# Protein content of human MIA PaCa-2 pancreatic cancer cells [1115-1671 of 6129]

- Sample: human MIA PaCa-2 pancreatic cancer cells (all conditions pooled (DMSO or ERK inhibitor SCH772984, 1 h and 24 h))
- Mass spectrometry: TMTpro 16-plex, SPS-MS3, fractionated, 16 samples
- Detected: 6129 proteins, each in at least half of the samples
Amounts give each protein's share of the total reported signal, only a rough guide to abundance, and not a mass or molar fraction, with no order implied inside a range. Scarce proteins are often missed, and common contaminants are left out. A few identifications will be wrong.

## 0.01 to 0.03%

| gene | accession |
| --- | --- |
| AACS | Q86V21 |
| AAK1 | Q2M2I8 |
| AATF | Q9NY61 |
| ACADM | P11310 |
| ACADSB | P45954 |
| ACAT2 | Q9BWD1 |
| ACSF2 | Q96CM8 |
| ACSL1 | P33121 |
| ACSL4 | O60488 |
| ACTL6A | O96019 |
| ADISSP | Q9GZN8 |
| ADSL | P30566 |
| AGK | Q53H12 |
| AHCYL1 | O43865 |
| AIMP2 | Q13155 |
| AIP | O00170 |
| AK1 | P00568 |
| AKR1A1 | P14550 |
| AKT1S1 | Q96B36 |
| ALDH16A1 | Q8IZ83 |
| ALDH4A1 | P30038 |
| ALDH6A1 | Q02252 |
| AMPD2 | Q01433 |
| ANKFY1 | Q9P2R3 |
| ANKRD17 | O75179 |
| ANXA7 | P20073 |
| AP1B1 | Q10567 |
| APEH | P13798 |
| APP | P05067 |
| APRT | P07741 |
| AQR | O60306 |
| ARF5 | P84085 |
| ARHGAP12 | Q8IWW6 |
| ARHGEF1 | Q92888 |
| ARPC4 | P59998 |
| ARPC5 | O15511 |
| ASCC3 | Q8N3C0 |
| ASL | P04424 |
| ASPH | Q12797 |
| ATAD3B | Q5T9A4 |
| ATG3 | Q9NT62 |
| ATOX1 | O00244 |
| ATP1B3 | P54709 |
| ATP5IF1 | Q9UII2 |
| ATP5MG | O75964 |
| ATP6V1B2 | P21281 |
| ATP6V1C1 | P21283 |
| ATP6V1E1 | P36543 |
| ATP6V1H | Q9UI12 |
| ATRX | P46100 |
| ATXN10 | Q9UBB4 |
| ATXN2 | Q99700 |
| BAIAP2 | Q9UQB8 |
| BAZ1B | Q9UIG0 |
| BCCIP | Q9P287 |
| BCKDHB | P21953 |
| BIN1 | O00499 |
| BLMH | Q13867 |
| BLVRB | P30043 |
| BPTF | Q12830 |
| BRAT1 | Q6PJG6 |
| BRD4 | O60885 |
| BUB1B | O60566 |
| BUD31 | P41223 |
| CAPZA2 | P47755 |
| CARHSP1 | Q9Y2V2 |
| CARM1 | Q86X55 |
| CBS | P35520 |
| CBX5 | P45973 |
| CCDC124 | Q96CT7 |
| CCDC47 | Q96A33 |
| CCDC86 | Q9H6F5 |
| CD109 | Q6YHK3 |
| CD2BP2 | O95400 |
| CD9 | P21926 |
| CDC40 | O60508 |
| CDC42BPB | Q9Y5S2 |
| CDC73 | Q6P1J9 |
| CDK11B | P21127 |
| CFL2 | Q9Y281 |
| CHAMP1 | Q96JM3 |
| CHCHD4 | Q8N4Q1 |
| CHD1 | O14646 |
| CHERP | Q8IWX8 |
| CHID1 | Q9BWS9 |
| CHMP4A | Q9BY43 |
| CIRBP | Q14011 |
| CLINT1 | Q14677 |
| CLIP2 | Q9UDT6 |
| CLPX | O76031 |
| CMBL | Q96DG6 |
| COASY | Q13057 |
| COL18A1 | P39060 |
| COL5A2 | P05997 |
| COMT | P21964 |
| COPE | O14579 |
| COPS2 | P61201 |
| COPS3 | Q9UNS2 |
| COPS5 | Q92905 |
| COPS6 | Q7L5N1 |
| COPS8 | Q99627 |
| CORO1B | Q9BR76 |
| CORO7 | P57737 |
| COTL1 | Q14019 |
| COX6B1 | P14854 |
| CPNE3 | O75131 |
| CPOX | P36551 |
| CPSF2 | Q9P2I0 |
| CPSF3 | Q9UKF6 |
| CRIP2 | P52943 |
| CRK | P46108 |
| CRNKL1 | Q9BZJ0 |
| CSTF2T | Q9H0L4 |
| CTBP1 | Q13363 |
| CTNNBL1 | Q8WYA6 |
| CUL1 | Q13616 |
| CUL5 | Q93034 |
| CYB5B | O43169 |
| CYRIB | Q9NUQ9 |
| DAP3 | P51398 |
| DBI | P07108 |
| DCAF13 | Q9NV06 |
| DCXR | Q7Z4W1 |
| DDAH1 | O94760 |
| DDOST | P39656 |
| DDX10 | Q13206 |
| DDX20 | Q9UHI6 |
| DDX39A | O00148 |
| DDX47 | Q9H0S4 |
| DDX56 | Q9NY93 |
| DECR1 | Q16698 |
| DHFR | P00374 |
| DHX16 | O60231 |
| DHX36 | Q9H2U1 |
| DHX38 | Q92620 |
| DIS3 | Q9Y2L1 |
| DLGAP5 | Q15398 |
| DNAAF5 | Q86Y56 |
| DPP3 | Q9NY33 |
| DPP9 | Q86TI2 |
| DPYSL5 | Q9BPU6 |
| DRG2 | P55039 |
| DYNC1LI1 | Q9Y6G9 |
| DYNC1LI2 | O43237 |
| EBNA1BP2 | Q99848 |
| EDF1 | O60869 |
| EFHD2 | Q96C19 |
| EHBP1 | Q8NDI1 |
| EIF1 | P41567 |
| EIF2B1 | Q14232 |
| EIF2B4 | Q9UI10 |
| EIF2D | P41214 |
| EIF3J | O75822 |
| EIF4E | P06730 |
| ELOB | Q15370 |
| EMC1 | Q8N766 |
| EMD | P50402 |
| EMG1 | Q92979 |
| ENSA | O43768 |
| EPS15L1 | Q9UBC2 |
| ERC1 | Q8IUD2 |
| ERCC6L | Q2NKX8 |
| ERLIN1 | O75477 |
| ERMP1 | Q7Z2K6 |
| ERRFI1 | Q9UJM3 |
| ESF1 | Q9H501 |
| ESYT2 | A0FGR8 |
| EXOC5 | O00471 |
| EXOC7 | Q9UPT5 |
| FAHD1 | Q6P587 |
| FAHD2A/FAHD2B | Q96GK7 |
| FAM136A | Q96C01 |
| FAM50A | Q14320 |
| FBXO2 | Q9UK22 |
| FDPS | P14324 |
| FECH | P22830 |
| FERMT2 | Q96AC1 |
| FHL2 | Q14192 |
| FKBP5 | Q13451 |
| FKBP9 | O95302 |
| FOXK1 | P85037 |
| FTH1 | P02794 |
| FTL | P02792 |
| FXR1 | P51114 |
| GAA | P10253 |
| GAPVD1 | Q14C86 |
| GAR1 | Q9NY12 |
| GATD3 | P0DPI2 |
| GBA1 | P04062 |
| GBE1 | Q04446 |
| GCC2 | Q8IWJ2 |
| GCLM | P48507 |
| GCSH | P23434 |
| GEMIN4 | P57678 |
| GIPC1 | O14908 |
| GNB1 | P62873 |
| GOLGA4 | Q13439 |
| GORASP2 | Q9H8Y8 |
| GPD2 | P43304 |
| GPKOW | Q92917 |
| GPRC5A | Q8NFJ5 |
| GPS1 | Q13098 |
| GRSF1 | Q12849 |
| GSK3B | P49841 |
| GSPT2 | Q8IYD1 |
| GSTM3 | P21266 |
| GTF2F2 | P13984 |
| GTF3C1 | Q12789 |
| GTF3C4 | Q9UKN8 |
| GTPBP6 | O43824 |
| HACL1 | Q9UJ83 |
| HADH | Q16836 |
| HBS1L | Q9Y450 |
| HDAC2 | Q92769 |
| HDHD5 | Q9BXW7 |
| HECTD1 | Q9ULT8 |
| HEXA | P06865 |
| HGS | O14964 |
| HMBS | P08397 |
| HMCES | Q96FZ2 |
| HMGB2 | P26583 |
| HMGN1 | P05114 |
| HMMR | O75330 |
| HNRNPF | P52597 |
| HNRNPH2 | P55795 |
| HOOK3 | Q86VS8 |
| HSPA14 | Q0VDF9 |
| HSPA4L | O95757 |
| HSPBP1 | Q9NZL4 |
| IGBP1 | P78318 |
| IGF2BP2 | Q9Y6M1 |
| IK | Q13123 |
| IPO11 | Q9UI26 |
| IQGAP2 | Q13576 |
| ISOC1 | Q96CN7 |
| ITSN1 | Q15811 |
| KIF11 | P52732 |
| KIF1A | Q12756 |
| KIF20A | O95235 |
| KIF23 | Q02241 |
| KIF2A | O00139 |
| KNTC1 | P50748 |
| KPNA4 | O00629 |
| KRR1 | Q13601 |
| LARP4B | Q92615 |
| LAS1L | Q9Y4W2 |
| LIG3 | P49916 |
| LMAN1 | P49257 |
| LPP | Q93052 |
| LRRC40 | Q9H9A6 |
| LSS | P48449 |
| MAP1S | Q66K74 |
| MAP7D1 | Q3KQU3 |
| MAT2B | Q9NZL9 |
| MAVS | Q7Z434 |
| MCMBP | Q9BTE3 |
| MFN2 | O95140 |
| MICAL3 | Q7RTP6 |
| MMS19 | Q96T76 |
| MOB1B | Q7L9L4 |
| MOV10 | Q9HCE1 |
| MRPL12 | P52815 |
| MRPL15 | Q9P015 |
| MRPL39 | Q9NYK5 |
| MRPL47 | Q9HD33 |
| MRPL48 | Q96GC5 |
| MRPS9 | P82933 |
| MSRA | Q9UJ68 |
| MT1E | P04732 |
| MTA1 | Q13330 |
| MTCH2 | Q9Y6C9 |
| MTHFD1L | Q6UB35 |
| MTHFD2 | P13995 |
| MYDGF | Q969H8 |
| MYO6 | Q9UM54 |
| NAE1 | Q13564 |
| NAPA | P54920 |
| NCAPG | Q9BPX3 |
| NCAPH | Q15003 |
| NDC80 | O14777 |
| NDUFA5 | Q16718 |
| NDUFB6 | O95139 |
| NDUFS2 | O75306 |
| NDUFS3 | O75489 |
| NDUFV1 | P49821 |
| NELFA | Q9H3P2 |
| NIBAN2 | Q96TA1 |
| NIPSNAP3A | Q9UFN0 |
| NIT2 | Q9NQR4 |
| NKRF | O15226 |
| NLE1 | Q9NVX2 |
| NLN | Q9BYT8 |
| NOL7 | Q9UMY1 |
| NOL8 | Q76FK4 |
| NOL9 | Q5SY16 |
| NPLOC4 | Q8TAT6 |
| NR3C1 | P04150 |
| NRBP1 | Q9UHY1 |
| NTPCR | Q9BSD7 |
| NUCB1 | Q02818 |
| NUCKS1 | Q9H1E3 |
| NUDCD3 | Q8IVD9 |
| NUFIP2 | Q7Z417 |
| NUMBL | Q9Y6R0 |
| NUP107 | P57740 |
| NUP133 | Q8WUM0 |
| NUP160 | Q12769 |
| NUP188 | Q5SRE5 |
| NUP54 | Q7Z3B4 |
| NXF1 | Q9UBU9 |
| OAT | P04181 |
| OGA | O60502 |
| OTUB1 | Q96FW1 |
| OXA1L | Q15070 |
| P3H1 | Q32P28 |
| P3H3 | Q8IVL6 |
| PACSIN2 | Q9UNF0 |
| PAF1 | Q8N7H5 |
| PAFAH1B1 | P43034 |
| PANK4 | Q9NVE7 |
| PARN | O95453 |
| PAWR | Q96IZ0 |
| PC | P11498 |
| PDCD6 | O75340 |
| PDHB | P11177 |
| PDHX | O00330 |
| PDIA5 | Q14554 |
| PDLIM1 | O00151 |
| PDLIM5 | Q96HC4 |
| PDS5B | Q9NTI5 |
| PEPD | P12955 |
| PES1 | O00541 |
| PEX19 | P40855 |
| PEX3 | P56589 |
| PFDN1 | O60925 |
| PFDN5 | Q99471 |
| PFDN6 | O15212 |
| PGLS | O95336 |
| PGM2 | Q96G03 |
| PHPT1 | Q9NRX4 |
| PIGS | Q96S52 |
| PIK3C2A | O00443 |
| PITPNB | P48739 |
| PLCB3 | Q01970 |
| PLOD3 | O60568 |
| PLXNB2 | O15031 |
| PNPLA6 | Q8IY17 |
| POLA1 | P09884 |
| POLDIP3 | Q9BY77 |
| POP1 | Q99575 |
| PPAT | Q06203 |
| PPIF | P30405 |
| PPP1R10 | Q96QC0 |
| PPP1R12A | O14974 |
| PPP2CA | P67775 |
| PPP2CB | P62714 |
| PPP2R5D | Q14738 |
| PPP4R2 | Q9NY27 |
| PPP4R3A | Q6IN85 |
| PPP5C | P53041 |
| PPP6C | O00743 |
| PPP6R3 | Q5H9R7 |
| PPWD1 | Q96BP3 |
| PREPL | Q4J6C6 |
| PRKACA | P17612 |
| PRMT3 | O60678 |
| PRP4K | Q13523 |
| PRPF3 | O43395 |
| PRPSAP2 | O60256 |
| PSD3 | Q9NYI0 |
| PSMB2 | P49721 |
| PSMB4 | P28070 |
| PSMB6 | P28072 |
| PSMD9 | O00233 |
| PSME3 | P61289 |
| PSME4 | Q14997 |
| PSMG3 | Q9BT73 |
| PTGR1 | Q14914 |
| PTK2 | Q05397 |
| PTPN12 | Q05209 |
| PTPRF | P10586 |
| PTRH2 | Q9Y3E5 |
| PUM1 | Q14671 |
| PUS7 | Q96PZ0 |
| PWP1 | Q13610 |
| PWP2 | Q15269 |
| PYCR3 | Q53H96 |
| QDPR | P09417 |
| RAB11A | P62491 |
| RAB1A | P62820 |
| RAB27B | O00194 |
| RAB3GAP2 | Q9H2M9 |
| RAB9A | P51151 |
| RABGAP1 | Q9Y3P9 |
| RAE1 | P78406 |
| RALY | Q9UKM9 |
| RAP1GDS1 | P52306 |
| RBBP4 | Q09028 |
| RBBP6 | Q7Z6E9 |
| RBM10 | P98175 |
| RBM14 | Q96PK6 |
| RBM17 | Q96I25 |
| RBM26 | Q5T8P6 |
| RBM27 | Q9P2N5 |
| RCN2 | Q14257 |
| RFC5 | P40937 |
| RNF214 | Q8ND24 |
| RNF40 | O75150 |
| ROCK2 | O75116 |
| RPA3 | P35244 |
| RPAP3 | Q9H6T3 |
| RPL11 | P62913 |
| RPL14 | P50914 |
| RPL22 | P35268 |
| RPL35 | P42766 |
| RPL36A | P83881 |
| RPL37 | P61927 |
| RPL7L1 | Q6DKI1 |
| RPL9 | P32969 |
| RPS15 | P62841 |
| RPS19 | P39019 |
| RPS27L | Q71UM5 |
| RPS6KA1 | Q15418 |
| RRP1 | P56182 |
| RRP1B | Q14684 |
| RTF1 | Q92541 |
| RUFY1 | Q96T51 |
| SAMM50 | Q9Y512 |
| SAR1A | Q9NR31 |
| SBNO1 | A3KN83 |
| SCAF8 | Q9UPN6 |
| SCRIB | Q14160 |
| SDAD1 | Q9NVU7 |
| SEC22B | O75396 |
| SEC23A | Q15436 |
| SEC23IP | Q9Y6Y8 |
| SEC24A | O95486 |
| SEC61A1 | P61619 |
| SEC63 | Q9UGP8 |
| SF3A2 | Q15428 |
| SFXN1 | Q9H9B4 |
| SH3GL1 | Q99961 |
| SHCBP1 | Q8NEM2 |
| SIN3A | Q96ST3 |
| SKP1 | P63208 |
| SLC25A12 | O75746 |
| SLC3A2 | P08195 |
| SLIRP | Q9GZT3 |
| SLTM | Q9NWH9 |
| SMARCA1 | P28370 |
| SMARCC2 | Q8TAQ2 |
| SNRNP40 | Q96DI7 |
| SNRPA1 | P09661 |
| SNRPD2 | P62316 |
| SNRPD3 | P62318 |
| SNX1 | Q13596 |
| SNX12 | Q9UMY4 |
| SNX5 | Q9Y5X3 |
| SNX6 | Q9UNH7 |
| SOD2 | P04179 |
| SORD | Q00796 |
| SPAG5 | Q96R06 |
| SPCS3 | P61009 |
| SRGAP2 | O75044 |
| SRI | P30626 |
| SRP19 | P09132 |
| SRPK1 | Q96SB4 |
| SRPRB | Q9Y5M8 |
| SRSF5 | Q13243 |
| SSBP1 | Q04837 |
| STAG2 | Q8N3U4 |
| STK24 | Q9Y6E0 |
| STK26 | Q9P289 |
| STK4 | Q13043 |
| STRBP | Q96SI9 |
| STXBP3 | O00186 |
| SUCLG1 | P53597 |
| SUGP1 | Q8IWZ8 |
| SUMO1 | P63165 |
| SUPT6H | Q7KZ85 |
| SVIL | O95425 |
| SYAP1 | Q96A49 |
| SYNE2 | Q8WXH0 |
| SYTL2 | Q9HCH5 |
| TAOK1 | Q7L7X3 |
| TARDBP | Q13148 |
| TBC1D5 | Q92609 |
| TBRG4 | Q969Z0 |
| TCEA1 | P23193 |
| TECR | Q9NZ01 |
| TFB2M | Q9H5Q4 |
| TFG | Q92734 |
| TGOLN2 | O43493 |
| THADA | Q6YHU6 |
| THOC1 | Q96FV9 |
| THOC3 | Q96J01 |
| THOC6 | Q86W42 |
| THOC7 | Q6I9Y2 |
| TIMM13 | Q9Y5L4 |
| TIMM50 | Q3ZCQ8 |
| TIPRL | O75663 |
| TJP1 | Q07157 |
| TK1 | P04183 |
| TKFC | Q3LXA3 |
| TM9SF2 | Q99805 |
| TMED10 | P49755 |
| TMED2 | Q15363 |
| TMEM43 | Q9BTV4 |
| TMEM97 | Q5BJF2 |
| TNPO3 | Q9Y5L0 |
| TRA2B | P62995 |
| TUBB6 | Q9BUF5 |
| TXLNG | Q9NUQ3 |
| UBA5 | Q9GZZ9 |
| UBE2C | O00762 |
| UBE2G1 | P62253 |
| UBQLN2 | Q9UHD9 |
| UBQLN4 | Q9NRR5 |
| UBTF | P17480 |
| UBXN7 | O94888 |
| UCHL5 | Q9Y5K5 |
| UFL1 | O94874 |
| UGP2 | Q16851 |
| UHRF1 | Q96T88 |
| UNC45A | Q9H3U1 |
| URB1 | O60287 |
| USP24 | Q9UPU5 |
| UTP15 | Q8TED0 |
| UTP18 | Q9Y5J1 |
| UTP4 | Q969X6 |
| VBP1 | P61758 |
| VPS26A | O75436 |
| VPS29 | Q9UBQ0 |
| VPS4B | O75351 |
| VTA1 | Q9NP79 |
| WAPL | Q7Z5K2 |
| WASHC2A | Q641Q2 |
| WDR11 | Q9BZH6 |
| WDR12 | Q9GZL7 |
| WDR20 | Q8TBZ3 |
| WDR33 | Q9C0J8 |
| WDR46 | O15213 |
| WDR75 | Q8IWA0 |
| WDR82 | Q6UXN9 |
| WRNIP1 | Q96S55 |
| XAB2 | Q9HCS7 |
| XRCC1 | P18887 |
| YME1L1 | Q96TA2 |
| YTHDC2 | Q9H6S0 |
| ZC3H11A | O75152 |
| ZC3H4 | Q9UPT8 |
| ZC3HAV1 | Q7Z2W4 |
| ZMYM3 | Q14202 |
| ZNF217 | O75362 |
| ZPR1 | O75312 |
| ZW10 | O43264 |
| ZZEF1 | O43149 |